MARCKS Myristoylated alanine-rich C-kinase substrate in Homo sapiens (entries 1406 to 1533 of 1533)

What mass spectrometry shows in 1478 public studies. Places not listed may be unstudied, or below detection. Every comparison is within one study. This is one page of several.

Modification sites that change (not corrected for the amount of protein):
- S147 phosphorylation (P29966): human skin-derived mast cells cultured from foreskin tissue | SCF (30 min) vs untreated | 2.8× lower (n=3)
- S147 phosphorylation (P29966): human pluripotent stem cells differentiating into cerebral organoids | 8 days vs 0 min of differentiation | 1.4× higher (n=4)
- S159 phosphorylation (P29966): differentiated human SGBS adipocytes at day 12 | 2 µM rosiglitazone vs solvent control | 25× lower (n=4)
- S159 phosphorylation (P29966): differentiated human SGBS adipocytes at day 12 vs human SGBS preadipocytes | differentiated adipocytes (solvent) vs preadipocytes | 19× higher (n=4)
- S163 phosphorylation (P29966): human 59M ovarian cancer cells | CT45 siRNA vs control siRNA, untreated | 2.3× higher (n=4)
- S163 phosphorylation (P29966): human BT-474 cells | 10% serum (10 min) vs untreated | 2.7× lower (n=4)
- S163 phosphorylation (P29966): human cardiac myocytes (HCM) in culture | 10% serum (10 min) vs untreated | 1.5× lower (n=4)
- S163 phosphorylation (P29966): human HMEC-1 microvascular endothelial cells | cardiac progenitor cell EVs (30 min) vs PBS | 3.5× higher (n=3)
- S163 phosphorylation (P29966): human HMEC-1 microvascular endothelial cells | calcium ionophore-derived EVs (30 min) vs PBS | 4.4× higher (n=3)
- S163 phosphorylation (P29966): human OVCAR5 ovarian cancer cells | cisplatin for 24 h vs untreated, V5 control cells | 1.5× higher (n=4)
- S163 phosphorylation (P29966): human OVCAR5 ovarian cancer cells | cisplatin for 24 h vs untreated, V5-CT45 cells | 2.2× higher (n=4)
- S163 phosphorylation (P29966): human PANC-1 pancreatic carcinoma cells | vvDD-IL2 vaccinia virus infection vs mock | 2.8× higher (n=4)
- S163 phosphorylation (P29966): human retinal pigment epithelial cells | USP7 inhibitor (2 h) vs untreated | 1.9× higher (n=3)
- S163 phosphorylation (P29966): human retinal pigment epithelial cells | USP7 inhibitor (4 h) vs untreated | 1.9× higher (n=2)
- S163 phosphorylation (P29966): human retinal pigment epithelial cells | okadaic acid vs untreated | 2× higher (n=3)
- S163 phosphorylation (P29966): differentiated human SGBS adipocytes at day 12 | 2 µM rosiglitazone vs solvent control | 25× lower (n=4)
- S163 phosphorylation (P29966): differentiated human SGBS adipocytes at day 12 vs human SGBS preadipocytes | differentiated adipocytes (solvent) vs preadipocytes | 18× higher (n=4)
- S163 phosphorylation (P29966): human T24 bladder cancer cells | hypoxia and glucose deprivation vs normoxia and glucose-replete | 6.4× lower (n=3)
- S163 and/or S167 phosphorylation (P29966): human foreskin fibroblast HFF-1 cells | monkeypox virus infection (12 h) vs mock | 1.7× lower (n=5)
- S163 and/or S167 phosphorylation (P29966): human foreskin fibroblast HFF-1 cells | monkeypox virus infection (24 h) vs mock | 1.5× lower (n=5)
- S167 phosphorylation (P29966): human 5637 bladder cancer cells | hypoxia and glucose deprivation vs normoxia and glucose-replete | 6× lower (n=3)
- S167 phosphorylation (P29966): human BL-2 Burkitt lymphoma cells | 30 min anti-IgM stimulation vs unstimulated, both with DMSO solvent | 1.4× lower (n=2)
- S167 phosphorylation (P29966): human BT-474 cells | 10% serum (10 min) vs untreated | 2.7× lower (n=4)
- S167 phosphorylation (P29966): human cardiac myocytes (HCM) in culture | 10% serum (10 min) vs untreated | 1.6× lower (n=4)
- S167 phosphorylation (P29966): human H1975 lung adenocarcinoma cells | osimertinib-resistant AZR3 vs sensitive parental, both treated with 50 nM osimertinib for 1 h | 1.8× higher (n=3)
- S167 phosphorylation (P29966): human H1975 lung adenocarcinoma cells | osimertinib-resistant AZR4 vs sensitive parental, both treated with 50 nM osimertinib for 1 h | 1.8× higher (n=3)
- S167 phosphorylation (P29966): human MCF7 breast cancer cells | long-term estrogen-deprived (LTED) vs parental, both serum-starved and unstimulated | 6.9× higher (n=3)
- S167 phosphorylation (P29966): human PANC-1 pancreatic carcinoma cells | vvDD-IL2 vaccinia virus infection vs mock | 1.6× lower (n=4)
- S167 phosphorylation (P29966): human retinal pigment epithelial cells | USP7 inhibitor (2 h) vs untreated | 1.8× higher (n=3)
- S167 phosphorylation (P29966): human retinal pigment epithelial cells | USP7 inhibitor (4 h) vs untreated | 1.8× higher (n=2)
- S167 phosphorylation (P29966): human retinal pigment epithelial cells | okadaic acid vs untreated | 2.4× higher (n=3)
- S167 phosphorylation (P29966): differentiated human SGBS adipocytes at day 12 | 2 µM rosiglitazone vs solvent control | 2.6× lower (n=4)
- S167 phosphorylation (P29966): human SW-480 colorectal adenocarcinoma cells | LB-100 (4 µM, 12 h) vs untreated | 4.6× higher (n=4)
- S167 phosphorylation (P29966): human U251 glioblastoma cells | 10 µM ALGERNON (72 h) vs untreated | 2.4× higher (n=4)
- S170 phosphorylation (P29966): human BT-474 cells | 10% serum (10 min) vs untreated | 2.6× lower (n=4)
- S170 phosphorylation (P29966): left ventricle myocardium of adult humans | advanced heart failure vs non-failing control | 1.5× higher (n=8)
- S170 phosphorylation (P29966): human foreskin fibroblast HFF-1 cells | monkeypox virus infection (24 h) vs mock | 2.3× lower (n=5)
- S170 phosphorylation (P29966): human HMEC-1 microvascular endothelial cells | calcium ionophore-derived EVs (30 min) vs PBS | 2.1× higher (n=3)
- S170 phosphorylation (P29966): human MCF7 breast cancer cells | long-term estrogen-deprived (LTED) vs parental, both serum-starved and unstimulated | 7.2× higher (n=3)
- S170 phosphorylation (P29966): human MIA PaCa-2 cells | 10% serum (10 min) vs untreated | 1.6× higher (n=4)
- S170 phosphorylation (P29966): human OVCAR5 ovarian cancer cells | cisplatin for 24 h vs untreated, V5 control cells | 1.7× lower (n=4)
- S170 phosphorylation (P29966): human OVCAR5 ovarian cancer cells | cisplatin for 24 h vs untreated, V5-CT45 cells | 2.4× lower (n=4)
- S170 phosphorylation (P29966): human PANC-1 pancreatic carcinoma cells | vvDD-IL2 vaccinia virus infection vs mock | 1.8× higher (n=4)
- S170 phosphorylation (P29966): human RPE-1 retinal pigment epithelial cells | DYRK1A(WT)-SFB overexpression vs parental | 1.3× lower (n=4)
- S170 phosphorylation (P29966): human RPE-1 retinal pigment epithelial cells | kinase-dead DYRK1A(K188R)-SFB vs wild-type DYRK1A-SFB overexpression | 1.3× higher (n=4)
- S170 phosphorylation (P29966): differentiated human SGBS adipocytes at day 12 vs human SGBS preadipocytes | differentiated adipocytes (solvent) vs preadipocytes | 830× lower (n=4)
- S170 phosphorylation (P29966): human pluripotent stem cells differentiating into cerebral organoids | 4 days vs 0 min of differentiation | 3.6× higher (n=4)
- S170 phosphorylation (P29966): human pluripotent stem cells differentiating into cerebral organoids | 8 days vs 0 min of differentiation | 8× higher (n=4)
- S170 phosphorylation (P29966): human T24 bladder cancer cells | hypoxia and glucose deprivation vs normoxia and glucose-replete | 2.2× lower (n=3)
- S211 phosphorylation (P29966): human U251 glioblastoma cells | 10 µM L41 (72 h) vs untreated | 1.9× lower (n=4)
- S26 phosphorylation (P29966): human RPE1 epithelial cells | DYRK1B-SFB overexpression (doxycycline, 36 h) vs DYRK1B control line | 3.4× lower (n=2)
- S26 phosphorylation (P29966): differentiated human SGBS adipocytes at day 12 vs human SGBS preadipocytes | differentiated adipocytes (solvent) vs preadipocytes | 6.4× lower (n=4)
- S26 phosphorylation (P29966): human pluripotent stem cells differentiating into cerebral organoids | 4 days vs 0 min of differentiation | 1.7× lower (n=4)
- S26 phosphorylation (P29966): human pluripotent stem cells differentiating into cerebral organoids | 8 days vs 0 min of differentiation | 1.4× higher (n=4)
- S26 phosphorylation (P29966): human U251 glioblastoma cells | 10 µM ALGERNON (72 h) vs untreated | 130× higher (n=4)
- S27 phosphorylation (P29966): human 5637 bladder cancer cells | hypoxia and glucose deprivation vs normoxia and glucose-replete | 2.9× lower (n=3)
- S27 phosphorylation (P29966): human NCI-H358 lung cancer cells | MRTX1257 (24 h) vs DMSO | 1.4× lower (n=4)
- S27 phosphorylation (P29966): human foreskin fibroblast HFF-1 cells | monkeypox virus infection (12 h) vs mock | 1.7× lower (n=5)
- S27 phosphorylation (P29966): human foreskin fibroblast HFF-1 cells | monkeypox virus infection (24 h) vs mock | 1.6× lower (n=5)
- S27 phosphorylation (P29966): human HMEC-1 microvascular endothelial cells | calcium ionophore-derived EVs (30 min) vs PBS | 2.7× higher (n=3)
- S27 phosphorylation (P29966): human MCF7 breast cancer cells | tamoxifen-resistant (TAMR) vs parental, both serum-starved and unstimulated | 17× lower (n=3)
- S27 phosphorylation (P29966): human PANC-1 pancreatic carcinoma cells | vvDD-IL2 vaccinia virus infection vs mock | 1.5× lower (n=4)
- S27 phosphorylation (P29966): human pancreatic ductal adenocarcinoma cells | copanlisib (24 h) vs vehicle control (24 h) | 1.8× lower (n=3)
- S27 phosphorylation (P29966): human pancreatic ductal adenocarcinoma cells | copanlisib plus subasumstat (24 h) vs vehicle control (24 h) | 1.8× lower (n=3)
- S27 phosphorylation (P29966): human retinal pigment epithelial cells | USP7 inhibitor (2 h) vs untreated | 1.9× lower (n=3)
- S27 phosphorylation (P29966): human retinal pigment epithelial cells | USP7 inhibitor (4 h) vs untreated | 2× lower (n=2)
- S27 phosphorylation (P29966): human retinal pigment epithelial cells | okadaic acid vs untreated | 1.9× lower (n=3)
- S27 phosphorylation (P29966): human RPE1 epithelial cells | DYRK1B-SFB overexpression (doxycycline, 36 h) vs DYRK1B control line | 2.3× lower (n=2)
- S27 phosphorylation (P29966): human RPE-1 retinal pigment epithelial cells | DYRK1A(WT)-SFB overexpression vs parental | 2× lower (n=4)
- S27 phosphorylation (P29966): human RPE-1 retinal pigment epithelial cells | kinase-dead DYRK1A(K188R)-SFB vs wild-type DYRK1A-SFB overexpression | 2.9× higher (n=4)
- S27 phosphorylation (P29966): differentiated human SGBS adipocytes at day 12 | 2 µM rosiglitazone vs solvent control | 1.5× lower (n=4)
- S27 phosphorylation (P29966): differentiated human SGBS adipocytes at day 12 vs human SGBS preadipocytes | differentiated adipocytes (solvent) vs preadipocytes | 5.2× lower (n=4)
- S27 phosphorylation (P29966): human pluripotent stem cells differentiating into cerebral organoids | 4 days vs 0 min of differentiation | 1.5× lower (n=4)
- S27 phosphorylation (P29966): human pluripotent stem cells differentiating into cerebral organoids | 8 days vs 0 min of differentiation | 1.4× higher (n=4)
- S27 phosphorylation (P29966): human T24 bladder cancer cells | hypoxia and glucose deprivation vs normoxia and glucose-replete | 1.9× lower (n=3)
- S27 phosphorylation (P29966): human U251 glioblastoma cells | 10 µM ALGERNON (72 h) vs untreated | 1.6× higher (n=4)
- S27 phosphorylation (P29966): orthotopic xenograft tumours of human HPAF-II pancreatic cancer cells in NSG mice | ETC-159 (56 h) vs vehicle | 2.6× lower (n=5)
- S29 phosphorylation (P29966): differentiated human SGBS adipocytes at day 12 | 2 µM rosiglitazone vs solvent control | 1.7× lower (n=4)
- S29 phosphorylation (P29966): differentiated human SGBS adipocytes at day 12 vs human SGBS preadipocytes | differentiated adipocytes (solvent) vs preadipocytes | 4× lower (n=4)
- S29 phosphorylation (P29966): human pluripotent stem cells differentiating into cerebral organoids | 8 days vs 0 min of differentiation | 1.9× higher (n=4)
- S46 phosphorylation (P29966): human DLD-1 cells | 10% serum (10 min) vs untreated | 2.2× lower (n=4)
- S46 phosphorylation (P29966): human MCF7 breast cancer cells | tamoxifen-resistant (TAMR) vs parental, both serum-starved and unstimulated | 18× lower (n=3)
- S46 phosphorylation (P29966): primary human monocyte-derived macrophages differentiated in vitro from blood CD14+ monocytes | M2a (M-CSF, then IL-4 and IL-13) vs M1 (GM-CSF, then LPS and IFN-γ) | 3.3× lower (n=4)
- S46 phosphorylation (P29966): human PANC-1 pancreatic carcinoma cells | vvDD-IL2 vaccinia virus infection vs mock | 1.4× lower (n=4)
- S46 phosphorylation (P29966): human RPE-1 retinal pigment epithelial cells | kinase-dead DYRK1A(K188R)-SFB vs wild-type DYRK1A-SFB overexpression | 1.8× higher (n=4)
- S46 phosphorylation (P29966): differentiated human SGBS adipocytes at day 12 | 2 µM rosiglitazone vs solvent control | quantified only in solvent (n=4)
- S46 phosphorylation (P29966): differentiated human SGBS adipocytes at day 12 vs human SGBS preadipocytes | differentiated adipocytes (solvent) vs preadipocytes | 13× lower (n=4)
- S46 phosphorylation (P29966): human pluripotent stem cells differentiating into cerebral organoids | 4 days vs 0 min of differentiation | 1.7× lower (n=4)
- S46 phosphorylation (P29966): human U251 glioblastoma cells | 10 µM ALGERNON (72 h) vs untreated | 1.7× higher (n=4)
- S52 phosphorylation (P29966): human pluripotent stem cells differentiating into cerebral organoids | 4 days vs 0 min of differentiation | 1.5× lower (n=4)
- S63 phosphorylation (P29966): human BL-2 Burkitt lymphoma cells | 30 min anti-IgM stimulation vs unstimulated, both with DMSO solvent | 1.4× higher (n=2)
- S63 phosphorylation (P29966): human pluripotent stem cells differentiating into cerebral organoids | 8 days vs 0 min of differentiation | 2.2× higher (n=4)
- S77 phosphorylation (P29966): human pluripotent stem cells differentiating into cerebral organoids | 4 days vs 0 min of differentiation | 2.3× lower (n=4)
- S81 phosphorylation (P29966): human cardiac myocytes (HCM) in culture | 10% serum (10 min) vs untreated | 2× higher (n=4)
- S81 phosphorylation (P29966): human HMEC-1 microvascular endothelial cells | calcium ionophore-derived EVs (30 min) vs PBS | 3.7× higher (n=3)
- S81 phosphorylation (P29966): human RPE1 epithelial cells | DYRK1B-SFB overexpression (doxycycline, 36 h) vs DYRK1B control line | 4.3× lower (n=2)
- S81 phosphorylation (P29966): human RPE-1 retinal pigment epithelial cells | kinase-dead DYRK1A(K188R)-SFB vs wild-type DYRK1A-SFB overexpression | 1.6× higher (n=4)
- S81 phosphorylation (P29966): differentiated human SGBS adipocytes at day 12 vs human SGBS preadipocytes | differentiated adipocytes (solvent) vs preadipocytes | quantified only in preadipocytes (n=4)
- S81 phosphorylation (P29966): human U251 glioblastoma cells | 10 µM ALGERNON (72 h) vs untreated | 1.8× higher (n=4)
- S83 phosphorylation (P29966): human OVCAR5 ovarian cancer cells | cisplatin for 24 h vs untreated, V5-CT45 cells | 1.9× lower (n=4)
- T120 phosphorylation (P29966): human OVCAR5 ovarian cancer cells | cisplatin for 24 h vs untreated, V5 control cells | quantified only in V5 cisplatin 24h (n=4)
- T120 phosphorylation (P29966): human retinal pigment epithelial cells | USP7 inhibitor (2 h) vs untreated | 2.6× higher (n=3)
- T120 phosphorylation (P29966): human retinal pigment epithelial cells | USP7 inhibitor (4 h) vs untreated | 1.6× higher (n=2)
- T120 phosphorylation (P29966): human retinal pigment epithelial cells | okadaic acid vs untreated | 2.1× higher (n=3)
- T133 phosphorylation (P29966): human 59M ovarian cancer cells | CT45 siRNA vs control siRNA, carboplatin | 1.7× higher (n=4)
- T143 phosphorylation (P29966): human BL-2 Burkitt lymphoma cells | 30 min anti-IgM stimulation vs unstimulated, both with DMSO solvent | 2.7× higher (n=2)
- T143 phosphorylation (P29966): human coronary artery endothelial cells in culture | VEGFA (15 min) vs untreated | quantified only in VEGFA 15 min (n=4)
- T143 phosphorylation (P29966): human MCF7 breast cancer cells | long-term estrogen-deprived (LTED) vs parental, both serum-starved and unstimulated | 5.4× higher (n=3)
- T143 phosphorylation (P29966): human OVCAR5 ovarian cancer cells | cisplatin for 24 h vs untreated, V5 control cells | 1.8× higher (n=4)
- T143 phosphorylation (P29966): human OVCAR5 ovarian cancer cells | cisplatin for 24 h vs untreated, V5-CT45 cells | 2.4× higher (n=4)
- T143 phosphorylation (P29966): human retinal pigment epithelial cells | okadaic acid vs untreated | 1.5× higher (n=3)
- T143 phosphorylation (P29966): human RPE-1 retinal pigment epithelial cells | DYRK1A(WT)-SFB overexpression vs parental | 1.7× lower (n=4)
- T143 phosphorylation (P29966): human RPE-1 retinal pigment epithelial cells | kinase-dead DYRK1A(K188R)-SFB vs wild-type DYRK1A-SFB overexpression | 1.6× higher (n=4)
- T143 phosphorylation (P29966): human pluripotent stem cells differentiating into cerebral organoids | 8 days vs 0 min of differentiation | 1.5× higher (n=4)
- T143 phosphorylation (P29966): human U251 glioblastoma cells | 10 µM ALGERNON (72 h) vs untreated | 1.5× higher (n=4)
- T150 phosphorylation (P29966): human cardiac myocytes (HCM) in culture | 10% serum (10 min) vs untreated | 1.6× lower (n=4)
- T150 phosphorylation (P29966): human DLD-1 cells | 10% serum (10 min) vs untreated | 2× lower (n=4)
- T150 phosphorylation (P29966): human HaCaT cells | 10% serum (10 min) vs untreated | 1.7× lower (n=4)
- T150 phosphorylation (P29966): human HMEC-1 microvascular endothelial cells | cardiac progenitor cell EVs (30 min) vs PBS | 1.6× higher (n=3)
- T150 phosphorylation (P29966): human HMEC-1 microvascular endothelial cells | calcium ionophore-derived EVs (30 min) vs PBS | 2.4× higher (n=3)
- T150 phosphorylation (P29966): human retinal pigment epithelial cells | USP7 inhibitor (2 h) vs untreated | 1.5× higher (n=3)
- T150 phosphorylation (P29966): human retinal pigment epithelial cells | USP7 inhibitor (4 h) vs untreated | 2× higher (n=2)
- T150 phosphorylation (P29966): human retinal pigment epithelial cells | okadaic acid vs untreated | 1.3× higher (n=3)
- T150 phosphorylation (P29966): differentiated human SGBS adipocytes at day 12 | 2 µM rosiglitazone vs solvent control | 2.6× lower (n=4)
- T150 phosphorylation (P29966): differentiated human SGBS adipocytes at day 12 vs human SGBS preadipocytes | differentiated adipocytes (solvent) vs preadipocytes | 2.5× lower (n=4)
- T150 phosphorylation (P29966): human pluripotent stem cells differentiating into cerebral organoids | 8 days vs 0 min of differentiation | 1.6× higher (n=4)
- T150 phosphorylation (P29966): CMAS knockout THP-1 macrophages stimulated with LPS | lipid-tethered Siglec-9 glycopolypeptide vs vehicle, both with LPS for 5 min | 1.5× lower (n=3)
- T150 phosphorylation (P29966): human U251 glioblastoma cells | 10 µM ALGERNON (72 h) vs untreated | 1.7× higher (n=4)